Trypanosoma cruzi TCDM_03752 Vacuolar transporter chaperone 4

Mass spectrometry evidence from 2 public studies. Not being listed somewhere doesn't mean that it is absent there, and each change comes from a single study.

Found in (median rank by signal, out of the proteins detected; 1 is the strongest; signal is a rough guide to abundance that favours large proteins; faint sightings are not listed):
  cultured cells; no. 1200 of 3400 (2 studies, 1100 to 1300)
  cultured cells (Trypanosoma cruzi with Rattus norvegicus); no. 1600 of 3100 (1 study)

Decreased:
  amastigotes vs epimastigotes, in Trypanosoma cruzi Sylvio X10 amastigotes purified from infected H9-C2 cardiomyocyte cultures vs Trypanosoma cruzi Sylvio X10 epimastigotes from axenic culture: 1.9-fold (n=4)
  cell-derived trypomastigotes vs epimastigotes, in Trypanosoma cruzi Sylvio X10 cell culture-derived trypomastigotes from infected H9-C2 cardiomyocyte cultures vs Trypanosoma cruzi Sylvio X10 epimastigotes from axenic culture: 3.2-fold (n=4)